## Uncharacterized protein (SEC62) in Cavia porcellus

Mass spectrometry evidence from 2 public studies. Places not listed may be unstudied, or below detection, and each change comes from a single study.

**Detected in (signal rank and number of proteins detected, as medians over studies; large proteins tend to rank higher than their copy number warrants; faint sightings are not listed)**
sclera; rank 1400 of 6100 (1 study)
retina; rank 1700 of 6600 (1 study)
choroid; rank 2100 of 6700 (1 study)

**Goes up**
left ventricle free wall of guinea pig hearts | aortic constriction plus isoproterenol heart failure vs sham control | 1.8x (n=4)